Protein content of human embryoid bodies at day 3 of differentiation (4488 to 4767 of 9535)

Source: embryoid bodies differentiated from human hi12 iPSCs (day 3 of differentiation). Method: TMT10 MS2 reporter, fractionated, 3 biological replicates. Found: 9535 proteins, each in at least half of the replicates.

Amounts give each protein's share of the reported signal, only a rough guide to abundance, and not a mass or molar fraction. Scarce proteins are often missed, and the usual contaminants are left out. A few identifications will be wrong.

4488. TUBB4A Tubulin beta-4A chain [52 ppm]
4489. MAP3K2 Mitogen-activated protein kinase kinase kinase 2 [52 ppm]
4490. SLC4A2 Anion exchange protein 2 [52 ppm]
4491. MRPL16 Large ribosomal subunit protein uL16m [52 ppm]
4492. ZBED5 Zinc finger BED domain-containing protein 5 [52 ppm]
4493. NKIRAS2 NF-kappa-B inhibitor-interacting Ras-like protein 2 [52 ppm]
4494. COQ9 Ubiquinone biosynthesis protein COQ9, mitochondrial [52 ppm]
4495. TMEM131 Transmembrane protein 131 [52 ppm]
4496. NPTN Neuroplastin [52 ppm]
4497. IFT140 Intraflagellar transport protein 140 homolog [52 ppm]
4498. PTP4A2 Protein tyrosine phosphatase type IVA 2 [51 ppm]
4499. RRM2B Ribonucleoside-diphosphate reductase subunit M2 B [51 ppm]
4500. NRBF2 Nuclear receptor-binding factor 2 [51 ppm]
4501. WDR45 WD repeat domain phosphoinositide-interacting protein 4 [51 ppm]
4502. RECQL4 ATP-dependent DNA helicase Q4 [51 ppm]
4503. CCDC50 Coiled-coil domain-containing protein 50 [51 ppm]
4504. ELAVL2/ELAVL4 ELAV-like protein 2 [51 ppm]
4505. WDR55 WD repeat-containing protein 55 [51 ppm]
4506. DVL3 Segment polarity protein dishevelled homolog DVL-3 [51 ppm]
4507. PNMA8A Paraneoplastic antigen-like protein 8A [51 ppm]
4508. RSRC2 Arginine/serine-rich coiled-coil protein 2 [51 ppm]
4509. NUP43 Nucleoporin Nup43 [51 ppm]
4510. PNPO Pyridoxine-5'-phosphate oxidase [51 ppm]
4511. CAAP1 Caspase activity and apoptosis inhibitor 1 [51 ppm]
4512. ZFP36L1 mRNA decay activator protein ZFP36L1 [51 ppm]
4513. IGSF3 Immunoglobulin superfamily member 3 [51 ppm]
4514. TRUB2 Pseudouridylate synthase TRUB2, mitochondrial [51 ppm]
4515. RANBP10 Ran-binding protein 10 [51 ppm]
4516. USP33 Ubiquitin carboxyl-terminal hydrolase 33 [51 ppm]
4517. TMCO1 Calcium load-activated calcium channel [51 ppm]
4518. CGGBP1 CGG triplet repeat-binding protein 1 [51 ppm]
4519. PM20D2 Xaa-Arg dipeptidase [51 ppm]
4520. ARSB Arylsulfatase B [51 ppm]
4521. MAVS Mitochondrial antiviral-signaling protein [51 ppm]
4522. TIA1 Cytotoxic granule associated RNA binding protein TIA1 [51 ppm]
4523. RPS6KB1 Ribosomal protein S6 kinase beta-1 [51 ppm]
4524. PPP2R3A Serine/threonine-protein phosphatase 2A regulatory subunit B'' subunit alpha [51 ppm]
4525. WIPF2 WAS/WASL-interacting protein family member 2 [51 ppm]
4526. MEX3A RNA-binding protein MEX3A [51 ppm]
4527. HDAC7 Histone deacetylase 7 [51 ppm]
4528. NCAM1 Neural cell adhesion molecule 1 [51 ppm]
4529. GDPD1 Lysophospholipase D GDPD1 [51 ppm]
4530. TMEM165 Putative divalent cation/proton antiporter TMEM165 [51 ppm]
4531. SURF1 Surfeit locus protein 1 [51 ppm]
4532. MECR Enoyl-[acyl-carrier-protein] reductase, mitochondrial [51 ppm]
4533. BRSK2 Serine/threonine-protein kinase BRSK2 [51 ppm]
4534. CENPC Centromere protein C [51 ppm]
4535. MIER1 Mesoderm induction early response protein 1 [51 ppm]
4536. WDSUB1 WD repeat, SAM and U-box domain-containing protein 1 [51 ppm]
4537. SH3KBP1 SH3 domain-containing kinase-binding protein 1 [51 ppm]
4538. SETD6 N-lysine methyltransferase SETD6 [51 ppm]
4539. ASF1A Histone chaperone ASF1A [50 ppm]
4540. CISD2 CDGSH iron-sulfur domain-containing protein 2 [50 ppm]
4541. MLF2 Myeloid leukemia factor 2 [50 ppm]
4542. GINS1 DNA replication complex GINS protein PSF1 [50 ppm]
4543. ARHGAP18 Rho GTPase-activating protein 18 [50 ppm]
4544. SLC38A10 Solute carrier family 38 member 10 [50 ppm]
4545. ZNF574 Zinc finger protein 574 [50 ppm]
4546. ABHD17B Alpha/beta hydrolase domain-containing protein 17B [50 ppm]
4547. MYLK Myosin light chain kinase, smooth muscle [50 ppm]
4548. AZGP1 Zinc-alpha-2-glycoprotein [50 ppm]
4549. GOLM2 Protein GOLM2 [50 ppm]
4550. MRPL40 Large ribosomal subunit protein mL40 [50 ppm]
4551. TRIM56 E3 ubiquitin-protein ligase TRIM56 [50 ppm]
4552. NEURL4 Neuralized-like protein 4 [50 ppm]
4553. UTP23 rRNA-processing protein UTP23 homolog [50 ppm]
4554. GADD45GIP1 Large ribosomal subunit protein mL64 [50 ppm]
4555. HIRIP3 HIRA-interacting protein 3 [50 ppm]
4556. MAGED4 Melanoma-associated antigen D4 [50 ppm]
4557. FASTKD1 FAST kinase domain-containing protein 1, mitochondrial [50 ppm]
4558. ZDHHC13 Palmitoyltransferase ZDHHC13 [50 ppm]
4559. IREB2 Iron-responsive element-binding protein 2 [50 ppm]
4560. TBC1D7 TBC1 domain family member 7 [50 ppm]
4561. DDR1 Epithelial discoidin domain-containing receptor 1 [50 ppm]
4562. CRELD2 Protein disulfide isomerase CRELD2 [50 ppm]
4563. NDUFC2/NDUFC2-KCTD14 NADH dehydrogenase [ubiquinone] 1 subunit C2 [50 ppm]
4564. COL5A2 Collagen alpha-2(V) chain [50 ppm]
4565. CDC45 Cell division control protein 45 homolog [50 ppm]
4566. KYAT1 Kynurenine--oxoglutarate transaminase 1 [50 ppm]
4567. N4BP3 NEDD4-binding protein 3 [50 ppm]
4568. RC3H1 Roquin-1 [50 ppm]
4569. SYF2 Pre-mRNA-splicing factor SYF2 [50 ppm]
4570. CNNM2 Metal transporter CNNM2 [50 ppm]
4571. ILRUN Protein ILRUN [50 ppm]
4572. DHRS11 Dehydrogenase/reductase SDR family member 11 [49 ppm]
4573. GLUL Glutamine synthetase [49 ppm]
4574. ATP5IF1 ATPase inhibitor, mitochondrial [49 ppm]
4575. PRPS2 Ribose-phosphate pyrophosphokinase 2 [49 ppm]
4576. MADD MAP kinase-activating death domain protein [49 ppm]
4577. SNCA Alpha-synuclein [49 ppm]
4578. TMED3 Transmembrane emp24 domain-containing protein 3 [49 ppm]
4579. RCOR3 REST corepressor 3 [49 ppm]
4580. INS/INS-IGF2 Insulin [49 ppm]
4581. CDC42BPG Serine/threonine-protein kinase MRCK gamma [49 ppm]
4582. GLT8D1 Glycosyltransferase 8 domain-containing protein 1 [49 ppm]
4583. RFT1 Man(5)GlcNAc(2)-PP-dolichol translocation protein RFT1 [49 ppm]
4584. KIF3B Kinesin-like protein KIF3B [49 ppm]
4585. PDZD8 PDZ domain-containing protein 8 [49 ppm]
4586. PGLYRP2 N-acetylmuramoyl-L-alanine amidase [49 ppm]
4587. ECSIT Evolutionarily conserved signaling intermediate in Toll pathway, mitochondrial [49 ppm]
4588. GRPEL2 GrpE protein homolog 2, mitochondrial [49 ppm]
4589. RCN3 Reticulocalbin-3 [49 ppm]
4590. CCNH Cyclin-H [49 ppm]
4591. CEP41 Centrosomal protein of 41 kDa [49 ppm]
4592. C2orf69 Mitochondrial protein C2orf69 [49 ppm]
4593. PSTPIP2 Proline-serine-threonine phosphatase-interacting protein 2 [49 ppm]
4594. CYB5A Cytochrome b5 [49 ppm]
4595. MTM1 Myotubularin [49 ppm]
4596. CUEDC2 CUE domain-containing protein 2 [49 ppm]
4597. TOMM20 Mitochondrial import receptor subunit TOM20 homolog [49 ppm]
4598. PPP4R3B Serine/threonine-protein phosphatase 4 regulatory subunit 3B [49 ppm]
4599. CCDC138 Coiled-coil domain-containing protein 138 [49 ppm]
4600. RNF123 E3 ubiquitin-protein ligase RNF123 [49 ppm]
4601. LEFTY1 Left-right determination factor 1 [49 ppm]
4602. COG8 Conserved oligomeric Golgi complex subunit 8 [49 ppm]
4603. SLC12A7 Solute carrier family 12 member 7 [48 ppm]
4604. C1GALT1C1 C1GALT1-specific chaperone 1 [48 ppm]
4605. TRIM65 E3 ubiquitin-protein ligase TRIM65 [48 ppm]
4606. RMND5A E3 ubiquitin-protein transferase RMND5A [48 ppm]
4607. COA6 Cytochrome c oxidase assembly factor 6 homolog [48 ppm]
4608. RTCA RNA 3'-terminal phosphate cyclase [48 ppm]
4609. ZCCHC17 Zinc finger CCHC domain-containing protein 17 [48 ppm]
4610. ZDHHC20 Palmitoyltransferase ZDHHC20 [48 ppm]
4611. ZNF431 Zinc finger protein 431 [48 ppm]
4612. TMEFF1 Tomoregulin-1 [48 ppm]
4613. GSTT2B/GSTT2 Glutathione S-transferase theta-2B [48 ppm]
4614. LAMTOR2 Ragulator complex protein LAMTOR2 [48 ppm]
4615. ITGA3 Integrin alpha-3 [48 ppm]
4616. SATB1 DNA-binding protein SATB1 [48 ppm]
4617. METTL17 Ribosome assembly protein METTL17, mitochondrial [48 ppm]
4618. ALKBH8 tRNA (carboxymethyluridine(34)-5-O)-methyltransferase ALKBH8 [48 ppm]
4619. CD109 CD109 antigen [48 ppm]
4620. MGAT1 Alpha-1,3-mannosyl-glycoprotein 2-beta-N-acetylglucosaminyltransferase [48 ppm]
4621. LLPH Protein LLP homolog [48 ppm]
4622. TOE1 Target of EGR1 protein 1 [48 ppm]
4623. COX5B Cytochrome c oxidase subunit 5B, mitochondrial [48 ppm]
4624. RAB33B Ras-related protein Rab-33B [48 ppm]
4625. UPF3A Regulator of nonsense transcripts 3A [48 ppm]
4626. SH3GL3 Endophilin-A3 [48 ppm]
4627. AFAP1 Actin filament-associated protein 1 [48 ppm]
4628. NDUFB7 NADH dehydrogenase [ubiquinone] 1 beta subcomplex subunit 7 [48 ppm]
4629. PDXK Pyridoxal kinase [48 ppm]
4630. ZNFX1 NFX1-type zinc finger-containing protein 1 [48 ppm]
4631. ARRB1 Beta-arrestin-1 [48 ppm]
4632. TIMM9 Mitochondrial import inner membrane translocase subunit Tim9 [48 ppm]
4633. GGPS1 Geranylgeranyl pyrophosphate synthase [48 ppm]
4634. IRS2 Insulin receptor substrate 2 [48 ppm]
4635. ATP11A Phospholipid-transporting ATPase IH [48 ppm]
4636. TRIM59-IFT80 Tripartite motif-containing protein 59 [48 ppm]
4637. SECISBP2 Selenocysteine insertion sequence-binding protein 2 [48 ppm]
4638. TRMT112 Multifunctional methyltransferase subunit TRM112-like protein [48 ppm]
4639. SUMO2 Small ubiquitin-related modifier 2 [48 ppm]
4640. SLC27A2 Long-chain fatty acid transport protein 2 [48 ppm]
4641. SHROOM3 Protein Shroom3 [48 ppm]
4642. ALKBH4 Alpha-ketoglutarate-dependent dioxygenase alkB homolog 4 [48 ppm]
4643. METTL5 rRNA N(6)-adenosine-methyltransferase METTL5 [48 ppm]
4644. CDK6 Cyclin-dependent kinase 6 [48 ppm]
4645. SNUPN Snurportin-1 [48 ppm]
4646. APOOL MICOS complex subunit MIC27 [48 ppm]
4647. DGCR8 Microprocessor complex subunit DGCR8 [48 ppm]
4648. HACD2 Very-long-chain (3R)-3-hydroxyacyl-CoA dehydratase 2 [48 ppm]
4649. ATP5MG ATP synthase F(0) complex subunit g, mitochondrial [48 ppm]
4650. KIAA0319L Dyslexia-associated protein KIAA0319-like protein [48 ppm]
4651. GSTK1 Glutathione S-transferase kappa 1 [48 ppm]
4652. TERF2 Telomeric repeat-binding factor 2 [48 ppm]
4653. RBM24/RBM38 RNA-binding protein 24 [48 ppm]
4654. KHDRBS3 KH domain-containing, RNA-binding, signal transduction-associated protein 3 [48 ppm]
4655. COP1 E3 ubiquitin-protein ligase COP1 [48 ppm]
4656. PIK3R2 Phosphatidylinositol 3-kinase regulatory subunit beta [48 ppm]
4657. ARHGEF10L Rho guanine nucleotide exchange factor 10-like protein [47 ppm]
4658. MFSD10 Major facilitator superfamily domain-containing protein 10 [47 ppm]
4659. STK4 Serine/threonine-protein kinase 4 [47 ppm]
4660. MLYCD Malonyl-CoA decarboxylase, mitochondrial [47 ppm]
4661. LRCH4 Leucine-rich repeat and calponin homology domain-containing protein 4 [47 ppm]
4662. DAB2IP Disabled homolog 2-interacting protein [47 ppm]
4663. ZC3H8 Zinc finger CCCH domain-containing protein 8 [47 ppm]
4664. INPP5A Inositol polyphosphate-5-phosphatase A [47 ppm]
4665. SLC7A5 Large neutral amino acids transporter small subunit 1 [47 ppm]
4666. PPP1R9A Neurabin-1 [47 ppm]
4667. MLLT1 Protein ENL [47 ppm]
4668. BOLA3 BolA-like protein 3 [47 ppm]
4669. HOMER3 Homer protein homolog 3 [47 ppm]
4670. BAZ2B Bromodomain adjacent to zinc finger domain protein 2B [47 ppm]
4671. C18orf21 UPF0711 protein C18orf21 [47 ppm]
4672. PCYOX1L Prenylcysteine oxidase 1-like [47 ppm]
4673. HECTD3 E3 ubiquitin-protein ligase HECTD3 [47 ppm]
4674. FAM83F Protein FAM83F [47 ppm]
4675. MFF Mitochondrial fission factor [47 ppm]
4676. HMOX1 Heme oxygenase 1 [47 ppm]
4677. RBX1 E3 ubiquitin-protein ligase RBX1 [47 ppm]
4678. ZFYVE26 Zinc finger FYVE domain-containing protein 26 [47 ppm]
4679. TTC33 Tetratricopeptide repeat protein 33 [47 ppm]
4680. PDK1 [Pyruvate dehydrogenase (acetyl-transferring)] kinase isozyme 1, mitochondrial [47 ppm]
4681. GINS4 DNA replication complex GINS protein SLD5 [47 ppm]
4682. PLGRKT Plasminogen receptor (KT) [47 ppm]
4683. CEP76 Centrosomal protein of 76 kDa [47 ppm]
4684. ARL6IP5 PRA1 family protein 3 [47 ppm]
4685. POSTN Periostin [47 ppm]
4686. CBLL1 E3 ubiquitin-protein ligase Hakai [47 ppm]
4687. WDR19 WD repeat-containing protein 19 [47 ppm]
4688. UNK RING finger protein unkempt homolog [47 ppm]
4689. ARHGAP11A Rho GTPase-activating protein 11A [47 ppm]
4690. SHOC2 Leucine-rich repeat protein SHOC-2 [47 ppm]
4691. SPARC SPARC [47 ppm]
4692. NHP2 H/ACA ribonucleoprotein complex subunit 2 [47 ppm]
4693. PDCD2L Programmed cell death protein 2-like [47 ppm]
4694. FBXO38 F-box only protein 38 [47 ppm]
4695. EXOSC5 Exosome complex component RRP46 [47 ppm]
4696. SLX9 Ribosome biogenesis protein SLX9 homolog [47 ppm]
4697. SERPING1 Plasma protease C1 inhibitor [47 ppm]
4698. SLC30A1 Proton-coupled zinc antiporter SLC30A1 [47 ppm]
4699. RTTN Rotatin [47 ppm]
4700. KANK2 KN motif and ankyrin repeat domain-containing protein 2 [46 ppm]
4701. PLEKHA6 Pleckstrin homology domain-containing family A member 6 [46 ppm]
4702. MTMR10 Myotubularin-related protein 10 [46 ppm]
4703. GSDMD Gasdermin-D [46 ppm]
4704. ITPK1 Inositol-tetrakisphosphate 1-kinase [46 ppm]
4705. CHMP3 Charged multivesicular body protein 3 [46 ppm]
4706. SCAMP3 Secretory carrier-associated membrane protein 3 [46 ppm]
4707. RBMS1 RNA binding motif single stranded interacting protein 1 [46 ppm]
4708. CHMP5 Charged multivesicular body protein 5 [46 ppm]
4709. TAF3 Transcription initiation factor TFIID subunit 3 [46 ppm]
4710. AGAP1 Arf-GAP with GTPase, ANK repeat and PH domain-containing protein 1 [46 ppm]
4711. METTL1 tRNA (guanine-N(7)-)-methyltransferase [46 ppm]
4712. NME4 Nucleoside diphosphate kinase, mitochondrial [46 ppm]
4713. WASH3P/WASH2P/WASHC1/… Putative WAS protein family homolog 3 [46 ppm]
4714. AUTS2 Autism susceptibility gene 2 protein [46 ppm]
4715. SOX13 Transcription factor SOX-13 [46 ppm]
4716. CDCA5 Sororin [46 ppm]
4717. PDF Peptide deformylase, mitochondrial [46 ppm]
4718. SYN1 Synapsin-1 [46 ppm]
4719. PEX6 Peroxisomal ATPase PEX6 [46 ppm]
4720. TYW3 tRNA wybutosine-synthesizing protein 3 homolog [46 ppm]
4721. R3HDM1 R3H domain-containing protein 1 [46 ppm]
4722. DGUOK Deoxyguanosine kinase, mitochondrial [46 ppm]
4723. VMA21 Vacuolar ATPase assembly integral membrane protein VMA21 [46 ppm]
4724. TP53RK EKC/KEOPS complex subunit TP53RK [46 ppm]
4725. HNMT Histamine N-methyltransferase [46 ppm]
4726. FTSJ1 tRNA (cytidine(32)/guanosine(34)-2'-O)-methyltransferase [46 ppm]
4727. KIF16B Kinesin-like protein KIF16B [46 ppm]
4728. CHCHD4 Mitochondrial intermembrane space import and assembly protein 40 [46 ppm]
4729. COCH Cochlin [46 ppm]
4730. POLI DNA polymerase iota [46 ppm]
4731. CCDC71L Coiled-coil domain-containing protein 71L [46 ppm]
4732. ARPC1B Actin-related protein 2/3 complex subunit 1B [46 ppm]
4733. TAX1BP3 Tax1-binding protein 3 [46 ppm]
4734. MT-ATP8 ATP synthase F(0) complex subunit 8 [46 ppm]
4735. MED15 Mediator of RNA polymerase II transcription subunit 15 [46 ppm]
4736. PTPRJ Receptor-type tyrosine-protein phosphatase eta [45 ppm]
4737. PRKRIP1 PRKR-interacting protein 1 [45 ppm]
4738. RAD51 DNA repair protein RAD51 homolog 1 [45 ppm]
4739. FIS1 Mitochondrial fission 1 protein [45 ppm]
4740. RETSAT All-trans-retinol 13,14-reductase [45 ppm]
4741. LGALSL Galectin-related protein [45 ppm]
4742. C17orf75 Protein Njmu-R1 [45 ppm]
4743. ING5 Inhibitor of growth protein 5 [45 ppm]
4744. TRIM13 E3 ubiquitin-protein ligase TRIM13 [45 ppm]
4745. OLFM2 Noelin-2 [45 ppm]
4746. SIRT5 NAD-dependent protein deacylase sirtuin-5, mitochondrial [45 ppm]
4747. BCL10 B-cell lymphoma/leukemia 10 [45 ppm]
4748. PRKAG1 5'-AMP-activated protein kinase subunit gamma-1 [45 ppm]
4749. ARHGEF11 Rho guanine nucleotide exchange factor 11 [45 ppm]
4750. STXBP6 Syntaxin-binding protein 6 [45 ppm]
4751. BRAF Serine/threonine-protein kinase B-raf [45 ppm]
4752. MED4 Mediator of RNA polymerase II transcription subunit 4 [45 ppm]
4753. SNRNP27 U4/U6.U5 small nuclear ribonucleoprotein 27 kDa protein [45 ppm]
4754. UBR3 E3 ubiquitin-protein ligase UBR3 [45 ppm]
4755. HEPH Hephaestin [45 ppm]
4756. ZNF131 Zinc finger protein 131 [45 ppm]
4757. CENPU Centromere protein U [45 ppm]
4758. FAM91A1 Protein FAM91A1 [45 ppm]
4759. TOM1L1 TOM1-like protein 1 [45 ppm]
4760. TMEM230 Transmembrane protein 230 [45 ppm]
4761. ANK1 Ankyrin-1 [45 ppm]
4762. QTRT1 Queuine tRNA-ribosyltransferase catalytic subunit 1 [45 ppm]
4763. PGGT1B Geranylgeranyl transferase type-1 subunit beta [45 ppm]
4764. TBC1D2B TBC1 domain family member 2B [45 ppm]
4765. NME7 Nucleoside diphosphate kinase homolog 7 [45 ppm]
4766. CEP250 Centrosome-associated protein CEP250 [45 ppm]
4767. MEAF6 Chromatin modification-related protein MEAF6 [45 ppm]